# secY, Protein translocase subunit SecY, Escherichia coli

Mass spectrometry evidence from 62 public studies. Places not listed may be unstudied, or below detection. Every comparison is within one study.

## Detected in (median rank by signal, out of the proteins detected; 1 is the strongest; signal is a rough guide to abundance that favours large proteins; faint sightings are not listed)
* cultured cells (Escherichia coli with Escherichia phage hildybeyeler)	rank 400 of 2400 (1 study)
* cultured cells	rank 500 of 1800 (50 studies, middle half 350 to 720)
* cultured cells (Escherichia coli with Piromyces finnis)	rank 540 of 1600 (1 study)
* biofilm	rank 770 of 2100 (2 studies)
* cultured cells (Escherichia coli with Eggerthella lenta)	rank 850 of 1300 (1 study)
* cultured cells (Escherichia coli with Escherichia virus T7)	rank 1600 of 2700 (1 study)

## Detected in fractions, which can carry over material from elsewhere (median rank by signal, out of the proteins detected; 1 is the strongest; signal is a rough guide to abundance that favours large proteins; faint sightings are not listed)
* cultured cells, membrane vesicles, gradient fraction 5	rank 61 of 2000 (1 study)
* cultured cells, membrane vesicles, gradient fraction 4	rank 69 of 2000 (1 study)
* cultured cells, membrane vesicles, gradient fraction 3	rank 64 of 1600 (1 study)
* cultured cells, membrane vesicles, gradient fraction 6	rank 89 of 2000 (1 study)
* cultured cells, membrane vesicles, gradient fraction 2	rank 73 of 760 (1 study)
* cultured cells, membranes	rank 110 of 1600 (2 studies)
* cultured cells, membrane vesicles, gradient fraction 7	rank 150 of 2000 (1 study)
* cultured cells, Tris/SDS-soluble fraction	rank 89 of 650 (1 study)
* cultured cells, Tris/Triton X-100-soluble fraction	rank 100 of 820 (1 study)
* cultured cells, membrane vesicles, gradient fraction 11	rank 170 of 1900 (1 study)
* cultured cells, protein aggregates	rank 230 of 2400 (1 study)
* cultured cells, inclusion bodies	rank 190 of 1100 (1 study)
* cultured cells, membrane vesicles, gradient fraction 8	rank 270 of 2000 (1 study)
* cultured cells, OOPS interphase	rank 250 of 1100 (1 study)

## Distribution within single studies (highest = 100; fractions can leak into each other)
* fractions of cultured cells: membrane vesicles, gradient fraction 4 100, membrane vesicles, gradient fraction 3 93, membrane vesicles, gradient fraction 5 84, membrane vesicles, gradient fraction 2 63, down to membrane vesicles 28
* fractions of cultured cells: Tris/Triton X-100-soluble fraction 100, Tris/SDS-soluble fraction 78

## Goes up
* Escherichia coli K-12 cells adhered for 3 h to hyaluronic acid hydrogels | soft HA gel (44 Pa) vs stiffer HA gel (2 kPa) | 17-fold (n=3)
* Escherichia coli K-12 cells growing in LB | 90 min outgrowth vs stationary phase (0 min) | 2.2-fold (n=2)
* Escherichia coli K-12 MG1655 cells grown in Gutnick minimal medium and nitrogen-starved for 24 h | hfq deletion vs wild type | 1.6-fold (n=3)
* cultured Escherichia coli K-12 MG1655 cells grown in LB broth | lyophilized vs flash-frozen cell pellets before bead-beating | 3.6-fold (n=5)

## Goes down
* Escherichia coli K-12 DH5α cells grown in M9LB medium | early stationary phase vs exponential phase | 1.5-fold (n=3)
* OOPS interphase (protein-RNA adducts) from UV-cross-linked Escherichia coli K-12 DH5α cells grown in M9LB medium | exponential phase vs lag phase | 1.5-fold (n=3)
* OOPS interphase (protein-RNA adducts) from UV-cross-linked Escherichia coli K-12 DH5α cells grown in M9LB medium | early stationary phase vs exponential phase | 1.4-fold (n=3)
* Escherichia coli K-12 MG1655 cultures | 5x rnpA49 amplification vs rnpA49 parent, both at 40 C | 1.7-fold (n=2)
* Escherichia coli BW25113 cells grown in Mueller Hinton broth, stationary phase | tolC ybjP double deletion vs wild type, stationary phase | 1.6-fold (n=3)
* soluble fraction of E. coli delta metC cells grown in minimal medium to stationary phase | Resc4 expression vs natural metC expression | 1.6-fold (n=3)
* engineered E. coli strain MX203 cultures | 0.5 mM IPTG vs no IPTG, phaB plasmid | 1.8-fold (n=3)

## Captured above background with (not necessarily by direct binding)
* TALON pull-downs of membrane extracts from Escherichia coli BL21 cells overexpressing SecYEG | His-tagged SecYEG pull-down vs untagged SecYEG control, without cross-linking | 22-fold (n=4)
* TALON pull-downs of membrane extracts from Escherichia coli BL21 cells overexpressing SecYEG | His-tagged SecYEG pull-down vs untagged SecYEG control, both cross-linked with DSS | 41-fold (n=4)
* anti-FLAG pull-downs of peptidisc-reconstituted membrane proteome from Escherichia coli K-12 cells | SecY-SPA pull-down vs control pull-down | quantified only in SecY bait (n=3)

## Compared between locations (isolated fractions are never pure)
* Escherichia coli K-12 MG1655 cells grown in LB to early stationary phase | Tris/Triton X-100-soluble fraction vs Tris-soluble fraction | quantified only in Triton-soluble (n=3)
* Escherichia coli K-12 MG1655 cells grown in LB to early stationary phase | Tris/SDS-soluble fraction vs Tris-soluble fraction | quantified only in SDS-soluble (n=3)